## Toxoplasma gondii TGGT1_237220 (putative DNA replication licensing factor Mcm7)

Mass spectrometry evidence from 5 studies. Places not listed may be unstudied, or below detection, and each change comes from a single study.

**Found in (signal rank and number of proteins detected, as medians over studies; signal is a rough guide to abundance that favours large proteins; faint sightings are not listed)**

  tachyzoites — #760 of 4400 (3 studies, 130 to 940)
  cultured cells — #1300 of 2600 (1 study)

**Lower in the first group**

  Toxoplasma gondii GT1 tachyzoites purified from infected human foreskin fibroblast cultures; iron depletion (deferoxamine) vs control: 2.2× (n=3)

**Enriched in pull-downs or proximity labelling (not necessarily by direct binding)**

  anti-Ty immunoprecipitations from soluble lysate of Toxoplasma gondii tachyzoites; MyoL-Ty pull-down vs control pull-down: 2.9× (n=3)